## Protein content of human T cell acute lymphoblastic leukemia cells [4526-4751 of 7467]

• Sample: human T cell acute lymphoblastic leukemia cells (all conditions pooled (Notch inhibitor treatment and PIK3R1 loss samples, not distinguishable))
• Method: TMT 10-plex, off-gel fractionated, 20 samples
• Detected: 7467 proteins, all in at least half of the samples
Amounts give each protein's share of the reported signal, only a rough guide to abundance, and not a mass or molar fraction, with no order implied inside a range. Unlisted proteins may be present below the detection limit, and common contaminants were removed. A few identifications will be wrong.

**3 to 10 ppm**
• ABHD14B Putative protein-lysine deacylase ABHD14B [Q96IU4]
• ABI2 Abl interactor 2 [Q9NYB9]
• ABL2 Tyrosine-protein kinase ABL2 [P42684]
• ACAD8 Isobutyryl-CoA dehydrogenase, mitochondrial [Q9UKU7]
• AGPAT3 1-acyl-sn-glycerol-3-phosphate acyltransferase gamma [Q9NRZ7]
• AGTPBP1 Cytosolic carboxypeptidase 1 [Q9UPW5]
• AIF1 Allograft inflammatory factor 1 [Q5STX8]
• AKAP11 A-kinase anchor protein 11 [Q9UKA4]
• ANGEL2 Protein angel homolog 2 [Q5VTE6]
• ANO10 Anoctamin-10 [Q9NW15]
• AP1G2 AP-1 complex subunit gamma-like 2 [O75843]
• ARL14EP ARL14 effector protein [Q8N8R7]
• ATG13 Autophagy-related protein 13 [O75143]
• ATP23 Mitochondrial inner membrane protease ATP23 homolog [Q9Y6H3]
• ATP7A Copper-transporting ATPase 1 [Q04656]
• ATRAID All-trans retinoic acid-induced differentiation factor [Q6UW56]
• AURKAIP1 Small ribosomal subunit protein mS38 [Q9NWT8]
• AVL9 Late secretory pathway protein AVL9 homolog [Q8NBF6]
• BCORL1 BCL-6 corepressor-like protein 1 [A0A075B6Q3]
• BLOC1S2 Biogenesis of lysosome-related organelles complex 1 subunit 2 [Q6QNY1]
• C11orf68 UPF0696 protein C11orf68 [Q9H3H3]
• C18orf21 UPF0711 protein C18orf21 [Q32NC0]
• C5orf22 UPF0489 protein C5orf22 [Q49AR2]
• C6orf47 Uncharacterized protein C6orf47 [O95873]
• C8orf82 UPF0598 protein C8orf82 [Q6P1X6]
• CASP10 Caspase-10 [Q92851]
• CASP8 Caspase-8 [Q14790]
• CBFA2T2 Protein CBFA2T2 [O43439]
• CBR4 3-oxoacyl-[acyl-carrier-protein] reductase [Q8N4T8]
• CCDC174 Coiled-coil domain-containing protein 174 [Q6PII3]
• CCDC82 Coiled-coil domain-containing protein 82 [A0A2R8YE98]
• CD63 Tetraspanin [F8VWK8]
• CDC26 Anaphase-promoting complex subunit CDC26 [Q8NHZ8]
• CDCA3 Cell division cycle-associated protein 3 [Q99618]
• CEMIP2 Cell surface hyaluronidase CEMIP2 [Q9UHN6]
• CEP57 Centrosomal protein of 57 kDa [F5GYW0]
• CEP76 Centrosomal protein of 76 kDa [Q8TAP6]
• CFAP36 Cilia- and flagella-associated protein 36 [Q96G28]
• CHI3L2 Chitinase-3-like protein 2 [Q15782]
• CHPF2 Chondroitin sulfate glucuronyltransferase [Q9P2E5]
• CHTF18 Chromosome transmission fidelity protein 18 homolog [Q8WVB6]
• CLEC11A C-type lectin domain family 11 member A [Q9Y240]
• COG1 Conserved oligomeric Golgi complex subunit 1 [Q8WTW3]
• COG4 Component of oligomeric Golgi complex 4 [J3KNI1]
• COMMD2 COMM domain-containing protein 2 [F8WC41]
• COMMD6 COMM domain-containing protein 6 [Q7Z4G1]
• COQ3 Ubiquinone biosynthesis O-methyltransferase, mitochondrial [Q9NZJ6]
• CORO2A Coronin-2A [Q92828]
• CRACR2A EF-hand calcium-binding domain-containing protein 4B [Q9BSW2]
• CRTC2 CREB-regulated transcription coactivator 2 [Q53ET0]
• DCAF8 DDB1- and CUL4-associated factor 8 [Q5TAQ9]
• DLG3 Disks large homolog 3 [Q92796]
• DMTN Dematin [Q08495]
• DPCD Protein DPCD [Q9BVM2]
• DPF3 Zinc finger protein DPF3 [F8W7T1]
• DSCC1 Sister chromatid cohesion protein DCC1 [Q9BVC3]
• EIF4ENIF1 Eukaryotic translation initiation factor 4E transporter [Q9NRA8]
• ELP5 Elongator complex protein 5 [Q8TE02]
• EPC1 Enhancer of polycomb homolog 1 [Q9H2F5]
• ERCC2 General transcription and DNA repair factor IIH helicase subunit XPD [A8MX75]
• EXTL2 Exostosin-like 2 [Q9UBQ6]
• FAM168A Protein FAM168A [Q92567]
• FAM193A Protein FAM193A [A0A1B0GVL4]
• FBRSL1 Fibrosin-1-like protein [A0A3B3IRR3]
• FBXO28 F-box only protein 28 [Q9NVF7]
• FOXP1 Forkhead box protein P1 [A0A3B3IST0]
• GAN Gigaxonin [Q9H2C0]
• GEMIN6 Gem-associated protein 6 [Q8WXD5]
• GET4 Golgi to ER traffic protein 4 homolog [Q7L5D6]
• GFI1 Zinc finger protein Gfi-1 [Q99684]
• GHITM Growth hormone-inducible transmembrane protein [Q9H3K2]
• GINS1 DNA replication complex GINS protein PSF1 [Q14691]
• GNAO1 Guanine nucleotide-binding protein G(o) subunit alpha [P09471]
• GNG10 Guanine nucleotide-binding protein G(I)/G(S)/G(O) subunit gamma-10 [P50151]
• GPR107 Protein GPR107 [Q5VW38]
• GPR89B Golgi pH regulator B [P0CG08]
• GSKIP GSK3B-interacting protein [Q9P0R6]
• GTF2H2 General transcription factor IIH subunit 2 [Q13888]
• HDHD3 Haloacid dehalogenase-like hydrolase domain-containing protein 3 [Q9BSH5]
• HHEX Hematopoietically-expressed homeobox protein HHEX [Q03014]
• HIRA Protein HIRA [P54198]
• HSDL1 Inactive hydroxysteroid dehydrogenase-like protein 1 [Q3SXM5]
• HYI Putative hydroxypyruvate isomerase [Q5T013]
• IFIT1 Antiviral innate immune response effector IFIT1 [P09914]
• IFT25 Intraflagellar transport protein 25 homolog [Q9Y547]
• INO80E INO80 complex subunit E [Q8NBZ0]
• JAGN1 Protein jagunal homolog 1 [Q8N5M9]
• JMY Junction-mediating and -regulatory protein [Q8N9B5]
• KATNAL1 Katanin p60 ATPase-containing subunit A-like 1 [Q9BW62]
• KDSR 3-ketodihydrosphingosine reductase [K7ERC8]
• KHNYN Protein KHNYN [O15037]
• LAT Linker for activation of T-cells family member 1 [O43561]
• LDLR Low-density lipoprotein receptor [J3KMZ9]
• LIN9 Protein lin-9 homolog [Q5TKA1]
• LONP2 Lon protease homolog 2, peroxisomal [Q86WA8]
• LTN1 E3 ubiquitin-protein ligase listerin [O94822]
• MAD2L1BP MAD2L1-binding protein [Q15013]
• MANBA Beta-mannosidase [O00462]
• MAP3K7 Mitogen-activated protein kinase kinase kinase 7 [O43318]
• MCUB Calcium uniporter regulatory subunit MCUb, mitochondrial [Q9NWR8]
• METTL17 Ribosome assembly protein METTL17, mitochondrial [Q9H7H0]
• METTL26 Methyltransferase-like 26 [Q96S19]
• MICALL1 MICAL-like protein 1 [Q8N3F8]
• MLF2 Myeloid leukemia factor 2 [Q15773]
• MMAA Methylmalonic aciduria type A protein, mitochondrial [Q8IVH4]
• MOCS3 Adenylyltransferase and sulfurtransferase MOCS3 [O95396]
• MRPL40 Large ribosomal subunit protein mL40 [Q9NQ50]
• MRPL51 Large ribosomal subunit protein mL51 [Q4U2R6]
• MRPS11 Small ribosomal subunit protein uS11m [P82912]
• MRPS18B Small ribosomal subunit protein mS40 [Q9Y676]
• MRPS2 Small ribosomal subunit protein uS2m [Q9Y399]
• MSL2 E3 ubiquitin-protein ligase MSL2 [Q9HCI7]
• MSL3B MSL complex subunit 3B [P0C860]
• MTHFR Methylenetetrahydrofolate reductase [A0A286YFD0]
• NACA2 Nascent polypeptide-associated complex subunit alpha-2 [Q9H009]
• NRDE2 Nuclear exosome regulator NRDE2 [Q9H7Z3]
• NUMB Protein numb homolog [P49757]
• NUP42 Nucleoporin NUP42 [O15504]
• NXT2 NTF2-related export protein 2 [Q9NPJ8]
• OSBPL1A Oxysterol-binding protein-related protein 1 [Q9BXW6]
• PARVG Gamma-parvin [Q9HBI0]
• PCBD2 Pterin-4-alpha-carbinolamine dehydratase 2 [Q9H0N5]
• PCBP3 Poly(rC)-binding protein 3 [E9PFP8]
• PCCA Propionyl-CoA carboxylase alpha chain, mitochondrial [P05165]
• PEPD Xaa-Pro dipeptidase [K7ES25]
• PGGT1B Geranylgeranyl transferase type-1 subunit beta [P53609]
• PGM3 Phosphoacetylglucosamine mutase [A0A494C0G1]
• PGP Glycerol-3-phosphate phosphatase [A6NDG6]
• PHF15 E3 ubiquitin-protein ligase Jade-2 [A0A0C4DFT8]
• PHKA2 Phosphorylase b kinase regulatory subunit alpha, liver isoform [P46019]
• PHKB Phosphorylase b kinase regulatory subunit beta [Q93100]
• PIAS4 E3 SUMO-protein ligase PIAS4 [Q8N2W9]
• PIP4K2B Phosphatidylinositol 5-phosphate 4-kinase type-2 beta [P78356]
• POLG2 DNA polymerase subunit gamma-2 [Q9UHN1]
• POLR1F DNA-directed RNA polymerase I subunit RPA43 [Q3B726]
• PPFIA3 Liprin-alpha-3 [O75145]
• PPIL2 RING-type E3 ubiquitin-protein ligase PPIL2 [Q13356]
• PRAF2 PRA1 family protein 2 [O60831]
• PRDM10 PR domain zinc finger protein 10 [Q9NQV6]
• PRKAR2B cAMP-dependent protein kinase type II-beta regulatory subunit [P31323]
• PRKD2 Serine/threonine-protein kinase D2 [Q9BZL6]
• PROSER1 Proline and serine-rich protein 1 [Q86XN7]
• PTPN12 Tyrosine-protein phosphatase non-receptor type 12 [Q05209]
• PWWP2A PWWP domain-containing protein 2A [Q96N64]
• R3HCC1L Coiled-coil domain-containing protein R3HCC1L [A0A384DVK4]
• RAB28 Ras-related protein Rab-28 [P51157]
• RAB33B Ras-related protein Rab-33B [A0A494C0Z5]
• RAB3IP Rab-3A-interacting protein [Q96QF0]
• RAD17 Cell cycle checkpoint protein RAD17 [A0A0G2JPT5]
• RAD51AP1 RAD51-associated protein 1 [Q96B01]
• RALGPS2 Ras-specific guanine nucleotide-releasing factor RalGPS2 [Q86X27]
• RAPGEF5 Rap guanine nucleotide exchange factor 5 [A8MQ07]
• RASAL3 RAS protein activator like-3 [Q86YV0]
• RBM41 RNA-binding protein 41 [H0Y6F9]
• RCOR2 REST corepressor 2 [Q8IZ40]
• REXO1 RNA exonuclease 1 homolog [Q8N1G1]
• RMDN3 Regulator of microtubule dynamics protein 3 [Q96TC7]
• RPP38 Ribonuclease P protein subunit p38 [P78345]
• RPS14 40S ribosomal protein S14 [A0A2R8Y811]
• RPUSD3 Mitochondrial mRNA pseudouridine synthase RPUSD3 [H7C454]
• RXRB Retinoic acid receptor RXR-beta [P28702]
• SAMD1 Sterile alpha motif domain-containing protein 1 [Q6SPF0]
• SCPEP1 Retinoid-inducible serine carboxypeptidase [Q9HB40]
• SCRN3 Secernin-3 [Q0VDG4]
• SFT2D3 Vesicle transport protein SFT2C [Q587I9]
• SHANK3 SH3 and multiple ankyrin repeat domains protein 3 [Q9BYB0]
• SHQ1 Protein SHQ1 homolog [Q6PI26]
• SIRT2 NAD-dependent protein deacetylase sirtuin-2 [Q8IXJ6]
• SIRT5 NAD-dependent protein deacylase sirtuin-5, mitochondrial [Q9NXA8]
• SKP2 S-phase kinase-associated protein 2 [Q13309]
• SLC25A17 Peroxisomal membrane protein PMP34 [O43808]
• SLC25A40 Mitochondrial glutathione transporter SLC25A40 [Q8TBP6]
• SLC27A1 Long-chain fatty acid transport protein 1 [Q6PCB7]
• SLC2A3 Solute carrier family 2, facilitated glucose transporter member 3 [P11169]
• SMCR8 Guanine nucleotide exchange protein SMCR8 [Q8TEV9]
• SMIM20 Small integral membrane protein 20 [Q8N5G0]
• SNAPC4 snRNA-activating protein complex subunit 4 [Q5SXM2]
• SNF8 Vacuolar-sorting protein SNF8 [Q96H20]
• SNRNP35 U11/U12 small nuclear ribonucleoprotein 35 kDa protein [Q16560]
• SPPL2A Signal peptide peptidase-like 2A [Q8TCT8]
• SQSTM1 Sequestosome-1 [Q13501]
• SSH2 Protein phosphatase Slingshot homolog 2 [Q76I76]
• STAT2 Signal transducer and activator of transcription 2 [P52630]
• STK33 Serine/threonine-protein kinase 33 [Q9BYT3]
• STK38L Serine/threonine-protein kinase 38-like [Q9Y2H1]
• STRIP1 Striatin-interacting protein 1 [Q5VSL9]
• SUPT7L STAGA complex 65 subunit gamma [O94864]
• SYVN1 E3 ubiquitin-protein ligase synoviolin [Q86TM6]
• TACC2 Transforming acidic coiled-coil-containing protein 2 [O95359]
• TAF5L TAF5-like RNA polymerase II p300/CBP-associated factor-associated factor 65 kDa subunit 5L [O75529]
• TASOR2 Protein TASOR 2 [A0A2R8YH03]
• TBC1D17 TBC1 domain family member 17 [Q9HA65]
• TBC1D22B TBC1 domain family member 22B [Q9NU19]
• TBL1X F-box-like/WD repeat-containing protein TBL1X [O60907]
• TCEAL3 Transcription elongation factor A protein-like 3 [Q969E4]
• TDRD7 Tudor domain-containing protein 7 [Q8NHU6]
• TFB1M Dimethyladenosine transferase 1, mitochondrial [Q8WVM0]
• TGOLN2 Trans-Golgi network integral membrane protein 2 [O43493]
• TMEM63A Mechanosensitive cation channel TMEM63A [O94886]
• TOP3B DNA topoisomerase 3-beta-1 [O95985]
• TRAF3IP1 TRAF3-interacting protein 1 [Q8TDR0]
• TRIAP1 TP53-regulated inhibitor of apoptosis 1 [O43715]
• TRMT2A tRNA (uracil-5-)-methyltransferase homolog A [Q8IZ69]
• TRMT61B tRNA (adenine(58)-N(1))-methyltransferase [F8WDR2]
• TSEN2 tRNA-splicing endonuclease subunit Sen2 [Q8NCE0]
• TTC17 Tetratricopeptide repeat protein 17 [Q96AE7]
• TUBGCP5 Gamma-tubulin complex component 5 [Q96RT8]
• TXNRD2 Thioredoxin-disulfide reductase [A0A182DWF2]
• TYW1 S-adenosyl-L-methionine-dependent tRNA 4-demethylwyosine synthase TYW1 [Q9NV66]
• UBE2H Ubiquitin-conjugating enzyme E2 H [P62256]
• UCKL1 Uridine-cytidine kinase-like 1 [Q9NWZ5]
• UPRT Uracil phosphoribosyltransferase homolog [Q96BW1]
• UVRAG UV radiation resistance-associated gene protein [Q9P2Y5]
• VAMP2 Synaptobrevin-2 [J3QRU4]
• VLDLR Very low-density lipoprotein receptor [P98155]
• VPS8 Vacuolar protein sorting-associated protein 8 homolog [Q8N3P4]
• VWA5A von Willebrand factor A domain-containing protein 5A [O00534]
• WDR55 WD repeat-containing protein 55 [Q9H6Y2]
• XAF1 XIAP-associated factor 1 [Q6GPH4]
• ZBTB33 Transcriptional regulator Kaiso [Q86T24]
• ZNF431 Zinc finger protein 431 [Q8TF32]
• ZNF48 Zinc finger protein 48 [Q96MX3]
• ZNF521 Zinc finger protein 521 [Q96K83]
• ZNF622 Cytoplasmic 60S subunit biogenesis factor ZNF622 [Q969S3]
• ZNF90 Zinc finger protein 90 [Q03938]
• ZZZ3 ZZ-type zinc finger-containing protein 3 [Q8IYH5]